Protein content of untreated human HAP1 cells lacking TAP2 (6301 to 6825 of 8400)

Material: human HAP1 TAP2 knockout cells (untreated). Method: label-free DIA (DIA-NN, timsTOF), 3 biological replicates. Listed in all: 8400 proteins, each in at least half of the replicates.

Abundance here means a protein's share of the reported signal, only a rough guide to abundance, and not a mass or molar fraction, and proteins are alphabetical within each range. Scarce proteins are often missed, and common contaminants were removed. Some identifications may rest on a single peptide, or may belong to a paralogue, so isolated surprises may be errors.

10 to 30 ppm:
• ABCA2 (ATP-binding cassette sub-family A member 2)
• ABCC5 (ATP-binding cassette sub-family C member 5)
• ABHD18 (Protein ABHD18)
• ABL2 (Tyrosine-protein kinase ABL2)
• ACP6 (Lysophosphatidic acid phosphatase type 6)
• ACSF3 (Malonate--CoA ligase ACSF3, mitochondrial)
• ADAP1 (Arf-GAP with dual PH domain-containing protein 1)
• ADCK1 (AarF domain-containing protein kinase 1)
• ADGRL1 (Adhesion G protein-coupled receptor L1)
• AEN (Apoptosis-enhancing nuclease)
• AFTPH (Aftiphilin)
• AGGF1 (Angiogenic factor with G patch and FHA domains 1)
• AGO3 (Protein argonaute-3)
• AKIRIN2 (Akirin-2)
• AKR1C1 (Aldo-keto reductase family 1 member C1)
• ALAD (Delta-aminolevulinic acid dehydratase)
• AMOTL1 (Angiomotin-like protein 1)
• ANAPC15 (Anaphase-promoting complex subunit 15)
• ANGEL2 (Protein angel homolog 2)
• ANK2 (Ankyrin-2)
• ANKRD11 (Ankyrin repeat domain-containing protein 11)
• ANKRD16 (Ankyrin repeat domain-containing protein 16)
• ANTKMT (Adenine nucleotide translocase lysine N-methyltransferase)
• ANTXR1 (Anthrax toxin receptor 1)
• AP4B1 (AP-4 complex subunit beta-1)
• AP4S1 (AP-4 complex subunit sigma-1)
• APBA2 (Amyloid-beta A4 precursor protein-binding family A member 2)
• APEX2 (DNA-(apurinic or apyrimidinic site) endonuclease 2)
• APOE (Apolipoprotein E)
• APPBP2 (Amyloid protein-binding protein 2)
• AR (Androgen receptor)
• ARFRP1 (ADP-ribosylation factor-related protein 1)
• ARHGAP32 (Rho GTPase-activating protein 32)
• ARHGEF16 (Rho guanine nucleotide exchange factor 16)
• ARHGEF6 (Rho guanine nucleotide exchange factor 6)
• ARL14EP (ARL14 effector protein)
• ARL6IP1 (ADP-ribosylation factor-like protein 6-interacting protein 1)
• ARL8A (ADP-ribosylation factor-like protein 8A)
• ARNT (Aryl hydrocarbon receptor nuclear translocator)
• ARRDC1 (Arrestin domain-containing protein 1)
• ARVCF (Splicing regulator ARVCF)
• ASAP2 (Arf-GAP with SH3 domain, ANK repeat and PH domain-containing protein 2)
• ASB1 (Ankyrin repeat and SOCS box protein 1)
• ATP11A (Phospholipid-transporting ATPase IH)
• ATP8A1 (Phospholipid-transporting ATPase IA)
• B3GLCT (Beta-1,3-glucosyltransferase)
• B3GNT2 (N-acetyllactosaminide beta-1,3-N-acetylglucosaminyltransferase 2)
• B4GALNT1 (Beta-1,4 N-acetylgalactosaminyltransferase 1)
• BCAP29 (B-cell receptor-associated protein 29)
• BCAS3 (BCAS3 microtubule associated cell migration factor)
• BCL9 (B-cell CLL/lymphoma 9 protein)
• BET1 (BET1 homolog)
• BET1L (BET1-like protein)
• BIN3 (Bridging integrator 3)
• BLOC1S2 (Biogenesis of lysosome-related organelles complex 1 subunit 2)
• BLTP1 (Bridge-like lipid transfer protein family member 1)
• BRD9 (Bromodomain-containing protein 9)
• BRSK2 (Serine/threonine-protein kinase BRSK2)
• BTRC (F-box/WD repeat-containing protein 1A)
• C15orf40 (UPF0235 protein C15orf40)
• C19orf12 (Protein C19orf12)
• C1orf122 (Uncharacterized protein C1orf122)
• C2CD2 (C2 domain-containing protein 2)
• C3orf38 (Uncharacterized protein C3orf38)
• C6orf47 (Uncharacterized protein C6orf47)
• C6orf89 (Bombesin receptor-activated protein C6orf89)
• CAMK4 (Calcium/calmodulin-dependent protein kinase type IV)
• CAMKK2 (Calcium/calmodulin-dependent protein kinase kinase 2)
• CAMKV (CaM kinase-like vesicle-associated protein)
• CAPN7 (Calpain-7)
• CARD19 (Caspase recruitment domain-containing protein 19)
• CASKIN2 (Caskin-2)
• CASP8AP2 (CASP8-associated protein 2)
• CCDC117 (Coiled-coil domain-containing protein 117)
• CCDC127 (Coiled-coil domain-containing protein 127)
• CCDC71L (Coiled-coil domain-containing protein 71L)
• CCNC (Cyclin-C)
• CCNY (Cyclin-Y)
• CD58 (Lymphocyte function-associated antigen 3)
• CDC25B (M-phase inducer phosphatase 2)
• CDCA4 (Cell division cycle-associated protein 4)
• CDKN2C (Cyclin-dependent kinase 4 inhibitor C)
• CDKN2D (Cyclin-dependent kinase 4 inhibitor D)
• CDS2 (Phosphatidate cytidylyltransferase 2)
• CELSR2 (Cadherin EGF LAG seven-pass G-type receptor 2)
• CENPL (Centromere protein L)
• CENPO (Centromere protein O)
• CENPP (Centromere protein P)
• CEP170B (Centrosomal protein of 170 kDa protein B)
• CFAP36 (Cilia- and flagella-associated protein 36)
• CHCHD10 (Coiled-coil-helix-coiled-coil-helix domain-containing protein 10, mitochondrial)
• CHN1 (N-chimaerin)
• CHPF2 (Chondroitin sulfate glucuronyltransferase)
• CHTF8 (Chromosome transmission fidelity protein 8 homolog)
• CIC (Protein capicua homolog)
• CIP2A (Protein CIP2A)
• CLDND1 (Claudin domain-containing protein 1)
• CLIP2 (CAP-Gly domain-containing linker protein 2)
• CLN3 (Battenin)
• CMC4 (Cx9C motif-containing protein 4)
• CNK3/IPCEF1 (CNK3/IPCEF1 fusion protein)
• CNOT6L (CCR4-NOT transcription complex subunit 6-like)
• CNPY4 (Protein canopy homolog 4)
• CNTFR (Ciliary neurotrophic factor receptor subunit alpha)
• COMMD5 (COMM domain-containing protein 5)
• COX17 (Cytochrome c oxidase copper chaperone)
• CPXM1 (Probable carboxypeptidase X1)
• CRAMP1 (Protein cramped-like)
• CRLF1 (Cytokine receptor-like factor 1)
• CROCC (Rootletin)
• CRYGD (Gamma-crystallin D)
• CTNNBIP1 (Beta-catenin-interacting protein 1)
• CTSV (Cathepsin L2)
• CYHR1 (Cysteine and histidine-rich protein 1)
• CYTH1 (Cytohesin-1)
• DACH2 (Dachshund homolog 2)
• DAPK3 (Death-associated protein kinase 3)
• DCHS1 (Protocadherin-16)
• DCLRE1B (5' exonuclease Apollo)
• DDA1 (DET1- and DDB1-associated protein 1)
• DDX11L8 (Putative ATP-dependent DNA helicase DDX11-like protein 8)
• DENND11 (DENN domain-containing protein 11)
• DENND1B (DENN domain-containing protein 1B)
• DENND4B (DENN domain-containing protein 4B)
• DHRSX (Polyprenol dehydrogenase)
• DLG5 (Disks large homolog 5)
• DNAAF2 (Protein kintoun)
• DNAJB14 (DnaJ homolog subfamily B member 14)
• DNM1 (Dynamin-1)
• DNMT3B (DNA (cytosine-5)-methyltransferase 3B)
• DOCK5 (Dedicator of cytokinesis protein 5)
• DRAM2 (DNA damage-regulated autophagy modulator protein 2)
• DSC2 (Desmocollin-2)
• DTNB (Dystrobrevin beta)
• DYNC2LI1 (Cytoplasmic dynein 2 light intermediate chain 1)
• E2F3 (Transcription factor E2F3)
• EAF1 (ELL-associated factor 1)
• EEF1AKMT4-ECE2 (EEF1AKMT4-ECE2 readthrough transcript protein)
• EEIG2 (EEIG family member 2)
• EFNB3 (Ephrin-B3)
• ELAC1 (Zinc phosphodiesterase ELAC protein 1)
• EME1 (Structure-specific endonuclease subunit EME1)
• EPC2 (Enhancer of polycomb homolog 2)
• EPDR1 (Mammalian ependymin-related protein 1)
• EPN3 (Epsin-3)
• EPOP (Elongin BC and Polycomb repressive complex 2-associated protein)
• ERCC6 (DNA excision repair protein ERCC-6)
• EXPH5 (Exophilin-5)
• FA2H (Fatty acid 2-hydroxylase)
• FANCA (Fanconi anemia group A protein)
• FANCB (Fanconi anemia group B protein)
• FANCG (Fanconi anemia group G protein)
• FANCM (Fanconi anemia group M protein)
• FAR2 (Fatty acyl-CoA reductase 2)
• FBH1 (F-box DNA helicase 1)
• FBXO2 (F-box only protein 2)
• FBXO46 (F-box only protein 46)
• FCSK (L-fucose kinase)
• FEM1A (Protein fem-1 homolog A)
• FER (Tyrosine-protein kinase Fer)
• FHIP2B (FHF complex subunit HOOK-interacting protein 2B)
• FKBP14 (Peptidyl-prolyl cis-trans isomerase FKBP14)
• FKRP (Ribitol 5-phosphate transferase FKRP)
• FMC1 (Protein FMC1 homolog)
• FMNL3 (Formin-like protein 3)
• FOXA1 (Hepatocyte nuclear factor 3-alpha)
• FOXC1 (Forkhead box protein C1)
• FOXO3 (Forkhead box protein O3)
• GADD45GIP1 (Large ribosomal subunit protein mL64)
• GARRE1 (Granule associated Rac and RHOG effector protein 1)
• GATAD1 (GATA zinc finger domain-containing protein 1)
• GDPGP1 (GDP-D-glucose phosphorylase 1)
• GEN1 (Flap endonuclease GEN homolog 1)
• GFOD2 (Glucose-fructose oxidoreductase domain-containing protein 2)
• GGA3 (ADP-ribosylation factor-binding protein GGA3)
• GGCX (Vitamin K-dependent gamma-carboxylase)
• GIGYF1 (GRB10-interacting GYF protein 1)
• GK5 (Glycerol kinase 5)
• GMIP (GEM-interacting protein)
• GORASP1 (Golgi reassembly-stacking protein 1)
• GPC6 (Glypican-6)
• GPR180 (Integral membrane protein GPR180)
• GPR89A/GPR89B (Golgi pH regulator A)
• GPSM1 (G-protein-signaling modulator 1)
• GRK3 (G protein-coupled receptor kinase 3)
• GTF2A1 (Transcription initiation factor IIA subunit 1)
• GULP1 (PTB domain-containing engulfment adapter protein 1)
• HECA (Headcase protein homolog)
• HELB (DNA helicase B)
• HELZ2 (3'-5' exoribonuclease HELZ2)
• HERPUD2 (Homocysteine-responsive endoplasmic reticulum-resident ubiquitin-like domain member 2 protein)
• HLCS (Biotin--protein ligase)
• HOMEZ (Homeobox and leucine zipper protein Homez)
• HSCB (Iron-sulfur cluster co-chaperone protein HscB)
• HSPBAP1 (HSPB1-associated protein 1)
• HUS1 (Checkpoint protein HUS1)
• HYCC2 (Hyccin 2)
• IAH1 (Isoamyl acetate-hydrolyzing esterase 1 homolog)
• ICE1 (Little elongation complex subunit 1)
• ICMT (Protein-S-isoprenylcysteine O-methyltransferase)
• IFT140 (Intraflagellar transport protein 140 homolog)
• IGF1R (Insulin-like growth factor 1 receptor)
• IL17RA (Interleukin-17 receptor A)
• INPP5A (Inositol polyphosphate-5-phosphatase A)
• IRF5 (Interferon regulatory factor 5)
• IRX5 (Iroquois-class homeodomain protein IRX-5)
• ISL2 (Insulin gene enhancer protein ISL-2)
• JADE1 (Protein Jade-1)
• JADE2 (E3 ubiquitin-protein ligase Jade-2)
• JAG1 (Protein jagged-1)
• KANSL1 (KAT8 regulatory NSL complex subunit 1)
• KAT14 (Cysteine-rich protein 2-binding protein)
• KATNAL1 (Katanin p60 ATPase-containing subunit A-like 1)
• KBTBD4 (Kelch repeat and BTB domain-containing protein 4)
• KCTD20 (BTB/POZ domain-containing protein KCTD20)
• KDELR1 (ER lumen protein-retaining receptor 1)
• KIAA0586 (Protein TALPID3)
• KIAA0930 (Uncharacterized protein KIAA0930)
• KLF5 (Krueppel-like factor 5)
• KLHL25 (Kelch-like protein 25)
• KMT2B (Histone-lysine N-methyltransferase 2B)
• KMT2C (Histone-lysine N-methyltransferase 2C)
• KMT5C (Histone-lysine N-methyltransferase KMT5C)
• KPTN (KICSTOR complex protein kaptin)
• KXD1 (KxDL motif-containing protein 1)
• LANCL3 (LanC-like protein 3)
• LARP6 (La-related protein 6)
• LCOR (Ligand-dependent corepressor)
• LDB2 (LIM domain-binding protein 2)
• LIG4 (DNA ligase 4)
• LPGAT1 (Acyl-CoA:lysophosphatidylglycerol acyltransferase 1)
• LPP (Lipoma-preferred partner)
• LRCH4 (Leucine-rich repeat and calponin homology domain-containing protein 4)
• LRFN3 (Leucine-rich repeat and fibronectin type-III domain-containing protein 3)
• LRP4 (Low-density lipoprotein receptor-related protein 4)
• LRP6 (Low-density lipoprotein receptor-related protein 6)
• LRRC8B (Volume-regulated anion channel subunit LRRC8B)
• LTBP3 (Latent-transforming growth factor beta-binding protein 3)
• LZTR1 (Leucine-zipper-like transcriptional regulator 1)
• MAFG (Transcription factor MafG)
• MAN1A2 (Mannosyl-oligosaccharide 1,2-alpha-mannosidase IB)
• MAP2K5 (Dual specificity mitogen-activated protein kinase kinase 5)
• MAP3K1 (Mitogen-activated protein kinase kinase kinase 1)
• MAP9 (Microtubule-associated protein 9)
• MBLAC1 (Metallo-beta-lactamase domain-containing protein 1)
• MCOLN3 (Mucolipin-3)
• MDM4 (Protein Mdm4)
• MED10 (Mediator of RNA polymerase II transcription subunit 10)
• MED11 (Mediator of RNA polymerase II transcription subunit 11)
• MED13L (Mediator of RNA polymerase II transcription subunit 13-like)
• MEF2C (Myocyte-specific enhancer factor 2C)
• MEF2D (Myocyte-specific enhancer factor 2D)
• MEGF8 (Multiple epidermal growth factor-like domains protein 8)
• MERTK (Tyrosine-protein kinase Mer)
• METAP1D (Methionine aminopeptidase 1D, mitochondrial)
• METTL15 (12S rRNA N(4)-cytidine methyltransferase METTL15)
• METTL18 (Histidine protein methyltransferase 1 homolog)
• METTL8 (tRNA N(3)-cytidine methyltransferase METTL8, mitochondrial)
• MEX3B (RNA-binding protein MEX3B)
• MICAL2 ([F-actin]-monooxygenase MICAL2)
• MIS12 (Protein MIS12 homolog)
• MON1B (Vacuolar fusion protein MON1 homolog B)
• MORC4 (MORC family CW-type zinc finger protein 4)
• MPP7 (MAGUK p55 subfamily member 7)
• MRPL51 (Large ribosomal subunit protein mL51)
• MRPS18C (Small ribosomal subunit protein bS18m)
• MRPS21 (Small ribosomal subunit protein bS21m)
• MSRA (Mitochondrial peptide methionine sulfoxide reductase)
• MTCL1 (Microtubule cross-linking factor 1)
• MTHFR (Methylenetetrahydrofolate reductase (NADPH))
• MTMR10 (Myotubularin-related protein 10)
• MTMR8 (Phosphatidylinositol-3,5-bisphosphate 3-phosphatase MTMR8)
• MTRF1L (Peptide chain release factor 1-like, mitochondrial)
• MTSS2 (Protein MTSS 2)
• MYBL2 (Myb-related protein B)
• MYC (Myc proto-oncogene protein)
• NAA16 (N-alpha-acetyltransferase 16, NatA auxiliary subunit)
• NAALAD2 (N-acetylated-alpha-linked acidic dipeptidase 2)
• NBEAL2 (Neurobeachin-like protein 2)
• NBR1 (Next to BRCA1 gene 1 protein)
• NCOA7 (Nuclear receptor coactivator 7)
• NDUFAF8 (NADH dehydrogenase [ubiquinone] 1 alpha subcomplex assembly factor 8)
• NDUFS4 (NADH dehydrogenase [ubiquinone] iron-sulfur protein 4, mitochondrial)
• NEK1 (Serine/threonine-protein kinase Nek1)
• NEK4 (Serine/threonine-protein kinase Nek4)
• NFATC3 (Nuclear factor of activated T-cells, cytoplasmic 3)
• NFKBIA (NF-kappa-B inhibitor alpha)
• NKAPD1 (Uncharacterized protein NKAPD1)
• NME6 (Nucleoside diphosphate kinase 6)
• NOMO2 (BOS complex subunit NOMO2)
• NOTCH3 (Neurogenic locus notch homolog protein 3)
• NOVA2 (RNA-binding protein Nova-2)
• NR2C1 (Nuclear receptor subfamily 2 group C member 1)
• NRN1 (Neuritin)
• NTAQ1 (Protein N-terminal glutamine amidohydrolase)
• NUDT18 (8-oxo-dGDP phosphatase NUDT18)
• NUDT6 (Nucleoside diphosphate-linked moiety X motif 6)
• OPTN (Optineurin)
• ORC1 (Origin recognition complex subunit 1)
• OTUD7B (OTU domain-containing protein 7B)
• P2RX4 (P2X purinoceptor 4)
• PAAT (ATPase PAAT)
• PACC1 (Proton-activated chloride channel)
• PACS2 (Phosphofurin acidic cluster sorting protein 2)
• PAFAH2 (Platelet-activating factor acetylhydrolase 2, cytoplasmic)
• PAQR4 (Progestin and adipoQ receptor family member 4)
• PARD6G (Partitioning defective 6 homolog gamma)
• PCBP3 (Poly(rC)-binding protein 3)
• PCGF5 (Polycomb group RING finger protein 5)
• PCMTD2 (Protein-L-isoaspartate O-methyltransferase domain-containing protein 2)
• PDE3B (cGMP-inhibited 3',5'-cyclic phosphodiesterase 3B)
• PDP2 ([Pyruvate dehydrogenase [acetyl-transferring]]-phosphatase 2, mitochondrial)
• PDSS1 (All trans-polyprenyl-diphosphate synthase PDSS1)
• PEX12 (Peroxisome assembly protein 12)
• PEX26 (Peroxisome assembly protein 26)
• PEX7 (Peroxisomal targeting signal 2 receptor)
• PHACTR2 (Phosphatase and actin regulator 2)
• PHC1 (Polyhomeotic-like protein 1)
• PHF12 (PHD finger protein 12)
• PHF20 (PHD finger protein 20)
• PHF20L1 (PHD finger protein 20-like protein 1)
• PIF1 (ATP-dependent DNA helicase PIF1)
• PIGH (Phosphatidylinositol N-acetylglucosaminyltransferase subunit H)
• PIGN (GPI ethanolamine phosphate transferase 1)
• PIK3CB (Phosphatidylinositol 4,5-bisphosphate 3-kinase catalytic subunit beta isoform)
• PIK3R1 (Phosphatidylinositol 3-kinase regulatory subunit alpha)
• PIP5K1C (Phosphatidylinositol 4-phosphate 5-kinase type-1 gamma)
• PITPNC1 (Cytoplasmic phosphatidylinositol transfer protein 1)
• PITPNM1 (Membrane-associated phosphatidylinositol transfer protein 1)
• PITX1 (Pituitary homeobox 1)
• PLCD3 (1-phosphatidylinositol 4,5-bisphosphate phosphodiesterase delta-3)
• PLEKHA1 (Pleckstrin homology domain-containing family A member 1)
• PLEKHH3 (Pleckstrin homology domain-containing family H member 3)
• PLEKHO2 (Pleckstrin homology domain-containing family O member 2)
• PLPP1 (Phospholipid phosphatase 1)
• PLXNA3 (Plexin-A3)
• PMM1 (Phosphomannomutase 1)
• PNISR (Arginine/serine-rich protein PNISR)
• POC1A (POC1 centriolar protein homolog A)
• POLR2K (DNA-directed RNA polymerases I, II, and III subunit RPABC4)
• POMT1 (Protein O-mannosyl-transferase 1)
• POP5 (Ribonuclease P/MRP protein subunit POP5)
• PPFIA3 (Liprin-alpha-3)
• PPP1R14A (Protein phosphatase 1 regulatory subunit 14A)
• PPP1R37 (Protein phosphatase 1 regulatory subunit 37)
• PPP1R3D (Protein phosphatase 1 regulatory subunit 3D)
• PPP1R9A (Neurabin-1)
• PRDM15 (PR domain zinc finger protein 15)
• PRDM2 (PR domain zinc finger protein 2)
• PROSER1 (Proline and serine-rich protein 1)
• PRR12 (Proline-rich protein 12)
• PSMB10 (Proteasome subunit beta type-10)
• PTPN14 (Tyrosine-protein phosphatase non-receptor type 14)
• PTPN18 (Tyrosine-protein phosphatase non-receptor type 18)
• PTPN3 (Tyrosine-protein phosphatase non-receptor type 3)
• PTPRD (Receptor-type tyrosine-protein phosphatase delta)
• PWWP2B (PWWP domain-containing protein 2B)
• PWWP3A (PWWP domain-containing DNA repair factor 3A)
• R3HCC1L (Coiled-coil domain-containing protein R3HCC1L)
• R3HDM2 (R3H domain-containing protein 2)
• RAB30 (Ras-related protein Rab-30)
• RABGAP1L (Rab GTPase-activating protein 1-like, isoform 10)
• RALGAPA2 (Ral GTPase-activating protein subunit alpha-2)
• RAVER2 (Ribonucleoprotein PTB-binding 2)
• RBL1 (Retinoblastoma-like protein 1)
• RBM45 (RNA-binding protein 45)
• RC3H1 (Roquin-1)
• RCOR2 (REST corepressor 2)
• RFLNA (Refilin-A)
• RFLNB (Refilin-B)
• RFX3 (Transcription factor RFX3)
• RGP1 (RAB6A-GEF complex partner protein 2)
• RHBDD3 (Rhomboid domain-containing protein 3)
• RINT1 (RAD50-interacting protein 1)
• RNF10 (E3 ubiquitin-protein ligase RNF10)
• RNF13 (E3 ubiquitin-protein ligase RNF13)
• RNF141 (RING finger protein 141)
• RNF220 (E3 ubiquitin-protein ligase RNF220)
• RNF41 (E3 ubiquitin-protein ligase NRDP1)
• RPP25 (Ribonuclease P protein subunit p25)
• RPP40 (Ribonuclease P protein subunit p40)
• RPS19BP1 (Active regulator of SIRT1)
• RPUSD1 (RNA pseudouridylate synthase domain-containing protein 1)
• RRAGD (Ras-related GTP-binding protein D)
• RSPRY1 (RING finger and SPRY domain-containing protein 1)
• RTTN (Rotatin)
• RWDD2B (RWD domain-containing protein 2B)
• S100PBP (S100P-binding protein)
• SALL1 (Sal-like protein 1)
• SARAF (Store-operated calcium entry-associated regulatory factor)
• SASS6 (Spindle assembly abnormal protein 6 homolog)
• SAV1 (Protein salvador homolog 1)
• SBF2 (Myotubularin-related protein 13)
• SCAP (Sterol regulatory element-binding protein cleavage-activating protein)
• SCRN2 (Secernin-2)
• SCYL3 (Protein-associating with the carboxyl-terminal domain of ezrin)
• SDHAF2 (Succinate dehydrogenase assembly factor 2, mitochondrial)
• SEPHS2 (Selenide, water dikinase 2)
• SERPINF1 (Pigment epithelium-derived factor)
• SFMBT1 (Scm-like with four MBT domains protein 1)
• SHARPIN (Sharpin)
• SIK2 (Serine/threonine-protein kinase SIK2)
• SIK3 (Serine/threonine-protein kinase SIK3)
• SIRPA (Tyrosine-protein phosphatase non-receptor type substrate 1)
• SIX3 (Homeobox protein SIX3)
• SKA2 (Spindle and kinetochore-associated protein 2)
• SLC17A5 (Sialin)
• SLC20A2 (Sodium-dependent phosphate transporter 2)
• SLC25A32 (Solute carrier family 25 member 32)
• SLC25A39 (Mitochondrial glutathione transporter SLC25A39)
• SLC25A40 (Mitochondrial glutathione transporter SLC25A40)
• SLC25A46 (Mitochondrial outer membrane protein SLC25A46)
• SLC2A6 (Solute carrier family 2, facilitated glucose transporter member 6)
• SLC6A8 (Sodium- and chloride-dependent creatine transporter 1)
• SLITRK2 (SLIT and NTRK-like protein 2)
• SMAD5 (Mothers against decapentaplegic homolog 5)
• SMARCAL1 (SWI/SNF-related matrix-associated actin-dependent regulator of chromatin subfamily A-like protein 1)
• SMDT1 (Essential MCU regulator, mitochondrial)
• SMO (Protein smoothened)
• SMYD2 (N-lysine methyltransferase SMYD2)
• SNX14 (Sorting nexin-14)
• SNX7 (Sorting nexin-7)
• SOCS6 (Suppressor of cytokine signaling 6)
• SOX5 (Transcription factor SOX-5)
• SP110 (Sp110 nuclear body protein)
• SP2 (Transcription factor Sp2)
• SPHK2 (Sphingosine kinase 2)
• SPICE1 (Spindle and centriole-associated protein 1)
• SPOP (Speckle-type POZ protein)
• SPPL2B (Signal peptide peptidase-like 2B)
• ST7 (Suppressor of tumorigenicity 7 protein)
• STAT6 (Signal transducer and activator of transcription 6)
• STK11 (Serine/threonine-protein kinase STK11)
• STK25 (Serine/threonine-protein kinase 25)
• STK35 (Serine/threonine-protein kinase 35)
• STX16 (Syntaxin-16)
• SUSD5 (Sushi domain-containing protein 5)
• SVBP (Small vasohibin-binding protein)
• SYNM (Synemin)
• TADA2B (Transcriptional adapter 2-beta)
• TAF9 (Transcription initiation factor TFIID subunit 9)
• TBC1D22A (TBC1 domain family member 22A)
• TBC1D22B (TBC1 domain family member 22B)
• TBC1D7 (TBC1 domain family member 7)
• TBX5 (T-box transcription factor TBX5)
• TEDC1 (Tubulin epsilon and delta complex protein 1)
• TET2 (Methylcytosine dioxygenase TET2)
• TEX2 (Testis-expressed protein 2)
• TFE3 (Transcription factor E3)
• TGOLN2 (Trans-Golgi network integral membrane protein 2)
• TICRR (Treslin)
• TMEM120A (Transmembrane protein 120A)
• TMEM128 (Transmembrane protein 128)
• TMEM131L (Transmembrane protein 131-like)
• TMEM132A (Transmembrane protein 132A)
• TMEM147 (BOS complex subunit TMEM147)
• TMEM179B (Transmembrane protein 179B)
• TMEM242 (Transmembrane protein 242)
• TMEM248 (Transmembrane protein 248)
• TMEM256 (Transmembrane protein 256)
• TMEM59 (Transmembrane protein 59)
• TMOD2 (Tropomodulin-2)
• TMPPE (Transmembrane protein with metallophosphoesterase domain)
• TNFAIP2 (Tumor necrosis factor alpha-induced protein 2)
• TNFRSF10B (Tumor necrosis factor receptor superfamily member 10B)
• TNKS (Poly [ADP-ribose] polymerase tankyrase-1)
• TOM1L2 (TOM1-like protein 2)
• TPPP3 (Tubulin polymerization-promoting protein family member 3)
• TRAF7 (E3 ubiquitin-protein ligase TRAF7)
• TRIM14 (Tripartite motif-containing protein 14)
• TRIM41 (E3 ubiquitin-protein ligase TRIM41)
• TRIQK (Triple QxxK/R motif-containing protein)
• TRMT13 (tRNA:m(4)X modification enzyme TRM13 homolog)
• TRNAU1AP (tRNA selenocysteine 1-associated protein 1)
• TRPC4AP (Short transient receptor potential channel 4-associated protein)
• TSC22D4 (TSC22 domain family protein 4)
• TTC13 (Tetratricopeptide repeat protein 13)
• TTC21B (Tetratricopeptide repeat protein 21B)
• TUBE1 (Tubulin epsilon chain)
• TXNDC16 (Thioredoxin domain-containing protein 16)
• UBE2F (NEDD8-conjugating enzyme UBE2F)
• UBE2J2 (Ubiquitin-conjugating enzyme E2 J2)
• UBE3B (Ubiquitin-protein ligase E3B)
• UBN1 (Ubinuclein-1)
• USP18 (Ubl carboxyl-terminal hydrolase 18)
• USP20 (Ubiquitin carboxyl-terminal hydrolase 20)
• USP33 (Ubiquitin carboxyl-terminal hydrolase 33)
• VMA12 (Vacuolar ATPase assembly protein VMA12)
• VPS37B (Vacuolar protein sorting-associated protein 37B)
• WASF3 (Actin-binding protein WASF3)
• WDR19 (WD repeat-containing protein 19)
• WDR25 (WD repeat-containing protein 25)
• WDR53 (WD repeat-containing protein 53)
• WDR62 (WD repeat-containing protein 62)
• WDR89 (WD repeat-containing protein 89)
• WDSUB1 (WD repeat, SAM and U-box domain-containing protein 1)
• WDTC1 (WD and tetratricopeptide repeats protein 1)
• WEE1 (Wee1-like protein kinase)
• WNK3 (Serine/threonine-protein kinase WNK3)
• WNT5A (Protein Wnt-5a)
• XPA (DNA repair protein complementing XP-A cells)
• XPR1 (Solute carrier family 53 member 1)
• XYLT2 (Xylosyltransferase 2)
• YAE1 (Protein YAE1 homolog)
• YPEL5 (Protein yippee-like 5)
• ZBTB2 (Zinc finger and BTB domain-containing protein 2)
• ZCCHC4 (rRNA N(6)-adenosine-methyltransferase ZCCHC4)
• ZDHHC17 (Palmitoyltransferase ZDHHC17)
• ZDHHC7 (Palmitoyltransferase ZDHHC7)
• ZEB2 (Zinc finger E-box-binding homeobox 2)
• ZFYVE1 (Zinc finger FYVE domain-containing protein 1)
• ZFYVE9 (Zinc finger FYVE domain-containing protein 9)
• ZMYND11 (Zinc finger MYND domain-containing protein 11)
• ZNF107 (Zinc finger protein 107)
• ZNF268 (Zinc finger protein 268)
• ZNF574 (Zinc finger protein 574)
• ZNF580 (Zinc finger protein 580)
• ZNF589 (Zinc finger protein 589)
• ZNF595 (Zinc finger protein 595)
• ZNF639 (Zinc finger protein 639)
• ZNF711 (Zinc finger protein 711)
• ZNF724 (Zinc finger protein 724)
• ZNF777 (Zinc finger protein 777)
• ZRANB3 (DNA annealing helicase and endonuclease ZRANB3)
• ZRSR2 (U2 small nuclear ribonucleoprotein auxiliary factor 35 kDa subunit-related protein 2)